## Sfxn5 (Sideroflexin-5), Mus musculus [Q925N0]

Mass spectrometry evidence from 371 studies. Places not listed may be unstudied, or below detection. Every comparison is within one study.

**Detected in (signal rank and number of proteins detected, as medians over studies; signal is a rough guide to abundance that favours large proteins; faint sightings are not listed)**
* forebrain | no. 330 of 7600 (1 study)
* astrocytes | no. 370 of 6800 (2 studies, 130 to 600)
* suprachiasmatic nucleus | no. 180 of 1500 (1 study)
* olfactory bulb | no. 330 of 3600 (3 studies, 250 to 550)
* brainstem | no. 430 of 5000 (2 studies, 350 to 520)
* cerebellum | no. 400 of 3600 (11 studies, middle half 270 to 450)
* brain endothelial cells | no. 450 of 4300 (5 studies, 160 to 760)
* frontal cortex | no. 460 of 4200 (3 studies, 410 to 550)
* hypothalamus | no. 520 of 5000 (8 studies, middle half 440 to 630)
* corpus callosum | no. 580 of 5100 (2 studies, 510 to 640)
* medial forebrain bundle | no. 320 of 1500 (1 study)
* ventral mesencephalon | no. 330 of 1500 (1 study)
* ventral tegmental area | no. 500 of 3200 (1 study)
* prefrontal cortex | no. 660 of 5600 (4 studies, 620 to 1200)
* hippocampus | no. 600 of 4100 (45 studies, middle half 450 to 710)
* hippocampal neurons | no. 800 of 7300 (2 studies, 650 to 950)
* mixed forebrain culture | no. 550 of 3300 (1 study)
* spinal cord | no. 550 of 3300 (6 studies, 370 to 2200)
* thalamus | no. 740 of 5200 (2 studies, 300 to 1200)
* caudate putamen | no. 400 of 1500 (1 study)
* adipose tissue | no. 870 of 6500 (1 study)
* cortex | no. 630 of 3400 (4 studies, 220 to 790)
* striatum | no. 790 of 5200 (8 studies, middle half 630 to 950)
* cerebral cortex | no. 780 of 4800 (14 studies, middle half 540 to 1000)
* cortico-hippocampal neurons | no. 720 of 3800 (1 study)
* brain | no. 780 of 4400 (45 studies, middle half 580 to 990)
* hippocampal slice culture | no. 510 of 1800 (1 study)
* cortical cultures | no. 810 of 4200 (1 study)
* neural retina | no. 1000 of 6200 (2 studies, 470 to 1500)
* retina | no. 720 of 3100 (15 studies, middle half 540 to 810)
* spinal cord stem cell cultures | no. 930 of 4900 (1 study)
* brown adipose tissue | no. 920 of 4300 (11 studies, middle half 800 to 1100)
* Purkinje cells | no. 790 of 2600 (1 study)
* cortical cultures (Mus musculus with Human alphaherpesvirus 1) | no. 1100 of 4100 (1 study)
* circle of Willis | no. 1100 of 4000 (1 study)
* cortical astrocytes | no. 1100 of 3900 (2 studies, 670 to 1500)
* kidney tubules | no. 1400 of 6100 (2 studies, 1300 to 1400)
* primary neurons | no. 1700 of 9200 (1 study)
* nucleus accumbens | no. 780 of 1900 (3 studies, 450 to 1900)
* motor cortex | no. 820 of 2100 (1 study)
* dentate gyrus | no. 1200 of 3800 (2 studies, 520 to 1900)
* cortical GFP-negative cells | no. 1200 of 3900 (2 studies, 1000 to 1400)
* microglia | no. 1500 of 6100 (8 studies, middle half 1100 to 2200)
* forebrain excitatory neurons | no. 1500 of 4700 (1 study)
* cerebral microvessels | no. 1000 of 2300 (1 study)
* hepatocytes | no. 1600 of 4900 (4 studies, 1000 to 2100)
* medial prefrontal cortex | no. 1100 of 2400 (1 study)
* neural stem cells | no. 1300 of 2700 (2 studies, 730 to 1800)
* dentate gyrus granule cell layer | no. 1500 of 3700 (1 study)
* cortical neurons | no. 1900 of 5800 (6 studies, 1300 to 3100)
* kidney | no. 1800 of 5200 (22 studies, middle half 1700 to 2200)
* hippocampal CA pyramidal cell layer | no. 1600 of 3800 (1 study)
* subcutaneous adipose tissue | no. 2500 of 8700 (1 study)
* IMG microglial cells | no. 2500 of 8300 (1 study)
* inhibitory forebrain neurons | no. 1700 of 3800 (1 study)
* liver | no. 2100 of 5200 (68 studies, middle half 1600 to 2400)
* primary hepatocytes | no. 2100 of 4900 (2 studies, 2000 to 2300)
* splenic red pulp macrophages | no. 2500 of 6400 (1 study)
* visceral adipose tissue | no. 2900 of 8700 (1 study)
* liver-recruited macrophages | no. 2200 of 4600 (1 study)
* dorsal root ganglion | no. 2900 of 7900 (3 studies, 2700 to 3300)
* spinal cord macrophages | no. 3000 of 8400 (1 study)
* glomeruli | no. 3300 of 9700 (1 study)
* colon epithelial cells | no. 2800 of 6800 (3 studies, 1700 to 2900)
* colon epithelium (Mus musculus with Citrobacter rodentium) | no. 2700 of 6300 (1 study)
* cultured hippocampal neurons | no. 2500 of 4400 (1 study)
* muscle | no. 2300 of 3500 (1 study)
* epididymal white adipose tissue | no. 3000 of 5500 (4 studies, 2400 to 3900)
* intestinal crypts | no. 2700 of 4100 (1 study)
* late 1-cell embryo | no. 3000 of 5200 (2 studies, 2700 to 3300)
* kidney glomerulus | no. 3900 of 8800 (1 study)
* subcutaneous white adipose tissue | no. 3300 of 6100 (3 studies, 3200 to 4000)
* gonadal white adipocytes | no. 3700 of 7600 (1 study)
* late 2-cell embryo | no. 3000 of 5200 (2 studies, 3000 to 3100)
* pancreas | no. 3700 of 7400 (2 studies, 3700 to 3800)
* colon | no. 3000 of 4800 (1 study)
* gonadal adipose tissue | no. 3500 of 6400 (1 study)
* MII oocytes | no. 3200 of 5200 (2 studies, 2700 to 3600)
* hippocampal graft (Homo sapiens with Mus musculus) | no. 3900 of 7600 (1 study)
* N9 microglia | no. 3500 of 6300 (1 study)
* distal colon | no. 3500 of 6000 (1 study)
* glomerulus | no. 3800 of 7200 (2 studies, 3500 to 4100)
* gastric epithelial cells | no. 3000 of 4400 (1 study)
* MIN6 cells | no. 4300 of 8300 (1 study)
* bone marrow-derived macrophages | no. 4100 of 7000 (2 studies, 4100 to 4200)
* sciatic nerve | no. 4200 of 7000 (3 studies, 3800 to 4300)
* large intestine | no. 4700 of 7300 (1 study)
* cultured microglia | no. 4600 of 7000 (1 study)
* pancreatic islets | no. 5100 of 8500 (2 studies, 4700 to 5400)
* embryonic fibroblasts | no. 5200 of 8800 (1 study)
* stomach | no. 5000 of 7700 (1 study)
* intestinal epithelial cells | no. 5000 of 7300 (1 study)
* BV-2 cells | no. 5300 of 8100 (1 study)
* B16-F10 cells | no. 5100 of 7400 (1 study)
* thymus | no. 5400 of 8000 (1 study)
* lung | no. 5900 of 9100 (3 studies, 4000 to 6400)

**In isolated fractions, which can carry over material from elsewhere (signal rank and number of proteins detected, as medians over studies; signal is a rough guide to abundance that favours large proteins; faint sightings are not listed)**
* hippocampus, autophagic vesicles | no. 140 of 1800 (1 study)
* cerebral cortex, synaptic membranes | no. 110 of 1100 (1 study)
* brain, mitochondria | no. 200 of 2400 (3 studies, 83 to 330)
* striatum, synaptic mitochondria | no. 140 of 1000 (1 study)
* retina, membranes | no. 270 of 2600 (2 studies, 180 to 360)
* striatum, synaptic membranes | no. 280 of 2700 (2 studies, 210 to 360)
* cerebral cortex, synaptosomes | no. 460 of 6400 (2 studies, 420 to 500)
* forebrain, integral membranes | no. 270 of 1900 (1 study)
* hippocampus, synaptosomes | no. 400 of 3900 (6 studies, 300 to 640)
* synaptosomes | no. 310 of 2300 (2 studies, 290 to 330)
* brain, synaptic vesicles | no. 370 of 3100 (1 study)
* striatum, synaptosomes | no. 580 of 7800 (1 study)
* brain microvessels, microvascular fragments | no. 710 of 9100 (1 study)
* brain, membranes | no. 480 of 3900 (3 studies, 370 to 570)
* hippocampus, P2 membrane fraction | no. 420 of 2900 (1 study)
* frontal cortex, synaptosomes | no. 420 of 2800 (1 study)
* cerebral cortex, synaptic fraction | no. 330 of 1700 (1 study)
* brown adipose tissue, mitochondria | no. 300 of 1200 (5 studies, 260 to 630)
* hippocampus, FACS-sorted mossy fiber synaptosomes | no. 440 of 2400 (1 study)
* cerebellum, synaptic membranes | no. 490 of 3000 (1 study)
* brain and spinal cord, myelin | no. 600 of 4400 (1 study)
* inferior colliculus, synaptosome-enriched P2 fraction | no. 620 of 4700 (1 study)
* brain, extracellular vesicles | no. 370 of 1600 (2 studies, 290 to 460)
* prefrontal cortex, synaptic membranes | no. 540 of 3100 (1 study)
* kidney tubular epithelial cells, mitochondria | no. 390 of 1400 (1 study)
* striatum synaptosomes, synaptosomes | no. 540 of 2500 (1 study)
* brain, myelin | no. 430 of 1600 (1 study)
* brain, synaptoneurosomes | no. 740 of 4300 (1 study)
* hippocampus, synaptic membranes | no. 620 of 2900 (1 study)
* cerebral cortex, synaptoneurosomes | no. 890 of 5500 (2 studies, 470 to 1300)
* cortical neuron soma, soma | no. 1000 of 5800 (1 study)
* spinal cord, insoluble fraction | no. 880 of 3800 (1 study)
* cortical neuron neurites, neurites | no. 1100 of 4500 (1 study)
* cerebral cortex, cytosol | no. 1700 of 8200 (1 study)
* liver, cytoplasm | no. 1700 of 6600 (1 study)

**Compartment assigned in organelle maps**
* mitochondrion | cortical neurons, liver

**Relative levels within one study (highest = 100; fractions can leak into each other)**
* brain 100, liver 35, kidney 28
* kidney 100
* microglia 100, cultured microglia 4, BV-2 cells 3
* brain 100, liver 28, kidney 28
* brain 100, subcutaneous white adipose tissue 13, liver 11, kidney 11, down to spleen 3
* dorsal spinal cord 100, dorsal root ganglion 8, sciatic nerve 5, paw skin 3

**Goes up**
* Compound 27 Elovl1 inhibitor (7 days) vs vehicle, in membrane fraction of bone marrow cells from INR leukemic mice co-cultured with bone marrow endothelial cells: 1.9× (n=3)
* 4 weeks vs 1 week of age, in brain of C57BL/6J mice: 3.8× (n=9)
* cold (6 °C) for 7 days vs thermoneutrality (30 °C), in crude mitochondrial fraction from brown adipose tissue of adult mice: 1.6× (n=3)
* 12 weeks high-fat diet vs chow diet, in wild type, in brown adipose tissue of mice: 1.5× (n=4)
* Tg-SwDI vs wild type, both placebo treated, in hippocampus of female mice: 1.3× (n=4)
* 4 weeks vs 1 week of age, in kidney of C57BL/6J mice: 2.5× (n=10)
* 4 weeks vs 1 week of age, in liver of C57BL/6J mice: 7.2× (n=10)
* p62 S351A knock-in vs p62 wild type, both with hepatocyte Atg7 knockout, in cytoplasmic fraction of livers from 3-month-old C57BL/6 mice: 2.2×
* p62 T352A knock-in vs p62 wild type, both with hepatocyte Atg7 knockout, in cytoplasmic fraction of livers from 3-month-old C57BL/6 mice: 2.3×
* postnatal day 5 vs day 2, in oocytes isolated from mouse ovaries: 1.9× (n=6)
* postnatal day 15 vs day 10, in oocytes isolated from mouse ovaries: 2.5× (n=6)
* 24 h 2D culture of primary hepatocytes vs whole liver, in primary hepatocytes isolated from liver of adult male C57BL/6NTac mice and 2D-cultured vs liver of adult male C57BL/6NTac mice: quantified only in Cultured 24 h (n=8)
* glutamatergic neuron-specific Fbxo7 knockout vs wild type, in synaptic membrane fraction from striatum of mice: 1.9× (n=3)
* cold (5 °C) vs thermoneutral (30 °C), 3 weeks, in subcutaneous white adipose tissue of male C57BL/6J mice: 3.8× (n=5)

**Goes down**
* TLR9 ligand added vs none, in wild-type B cells stimulated with anti-IgM and anti-CD40, in splenic CD23+ B cells from mice, purified and stimulated in vitro: 1.5× (n=4)
* TLR9 ligand added vs none, in Rock1 knockout B cells stimulated with anti-IgM and anti-CD40, in splenic CD23+ B cells from mice, purified and stimulated in vitro: 1.5× (n=4)
* anti-CD40 (40 h) vs naive, in B cells purified from lymph nodes of adult C57BL/6 mice: quantified only in naive (n=3)
* anti-IgM (40 h) vs naive, in B cells purified from lymph nodes of adult C57BL/6 mice: quantified only in naive (n=3)
* anti-IgM + anti-CD40 (40 h) vs naive, in B cells purified from lymph nodes of adult C57BL/6 mice: quantified only in naive (n=3)
* anti-IgM + anti-CD40 + IL-4 (40 h) vs naive, in B cells purified from lymph nodes of adult C57BL/6 mice: quantified only in naive (n=3)
* anti-IgM + IL-4 (40 h) vs naive, in B cells purified from lymph nodes of adult C57BL/6 mice: quantified only in naive (n=3)
* wild-type C. rodentium-attached cells (6 dpi) vs uninfected, in EpCAM+ colonic epithelial cells sorted from distal colon of C57BL/6 mice: 2.8× (n=3)
* CRM12 C. rodentium-attached cells (6 dpi) vs uninfected, in EpCAM+ colonic epithelial cells sorted from distal colon of C57BL/6 mice: 2.2× (n=3)
* Sindbis-eGFP vector (72 h) vs PBS injection, in organotypic hippocampal slice cultures from C57BL/6 mouse pups: 1.6× (n=6)
* wild-type Citrobacter rodentium infection vs uninfected, in intestinal epithelial cells isolated from the colon of mice: 2.4× (n=2)
* unilateral ureteral obstruction vs sham operation, in kidney of adult mice: quantified only in Sham (n=5)
* Apc/Smad4 intestinal cancer cachexia vs wild-type littermates, females, in liver of C57BL/6N-background mice: 1.4× (n=2)
* Apc/Smad4 intestinal cancer cachexia vs wild-type littermates, males, in liver of C57BL/6N-background mice: 1.4× (n=2)
* SEKI melanoma xenograft cachexia vs tumour-free controls, females, in liver of BALB/c nude mice: 1.4× (n=2)
* CCl4 vs olive oil control, in liver of male C57BL/6 mice: 1.3× (n=3)
* hepatocyte-specific Atg7 knockout vs control, in cytoplasmic fraction of livers from 3-month-old C57BL/6 mice: 2.9×
* hepatocyte Atg7 knockout with p62 S351A vs control, in cytoplasmic fraction of livers from 3-month-old C57BL/6 mice: 1.6×
* rd10 retinal degeneration vs wild type, both dark-reared, in retina of dark-reared C57BL/6J mice at about postnatal day 37: 1.6× (n=4)

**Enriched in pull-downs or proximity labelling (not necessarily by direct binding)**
* astrocyte TurboID endfoot pull-down vs tdTomato control pull-down, both PBS-injected, in streptavidin pull-downs of biotinylated proteins from isolated cortical blood vessels of adult mice with astrocyte-specific AAV expression: 3.4× (n=3)
* astrocyte TurboID endfoot pull-down vs tdTomato control pull-down, both LPS-injected, in streptavidin pull-downs of biotinylated proteins from isolated cortical blood vessels of adult mice with astrocyte-specific AAV expression: 3.4× (n=3)
* light irradiation (100 mA) vs no light, in biotin-labeled proteins enriched from mouse cerebellum after in vivo photo-proximity labeling with GRID2 nanobody Nb381-DBF and labeling reagent 2: 2.2× (n=2)
* photocatalyst CAT-S labeling vs no-catalyst control, in streptavidin pull-downs of mitochondrial proximity-labeled proteins from dissociated kidney cells of healthy C57BL/6 mice: 6.5× (n=3)

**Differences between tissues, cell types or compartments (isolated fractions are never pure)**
* brain capillary fraction vs whole brain lysate, in Mus musculus: 2.3× lower (n=4)
* cerebellum vs frontal cortex, in Mus musculus: 1.8× higher (n=8)
* GFP-positive interneurons vs GFP-negative cells, both from sham mice, in Mus musculus: 3× lower (n=6)
* GFP-positive interneurons vs GFP-negative cells, both sham, in Mus musculus: 2.8× lower (n=6)
* dorsal spinal cord vs dorsal root ganglia, in Mus musculus: 13× higher (n=6)
* heart vs brown adipose tissue, in Mus musculus mitochondria: 34× lower (n=5)
* kidney vs brain, in Mus musculus: 3.7× lower (n=2)
* liver vs kidney, in Mus musculus: 2× higher (n=4)
* liver vs brain, in Mus musculus: 2.8× lower (n=2)
* liver vs brain, in Mus musculus: 3.6× lower (n=2)
* lung vs kidney, in Mus musculus: quantified only in kidney (n=3)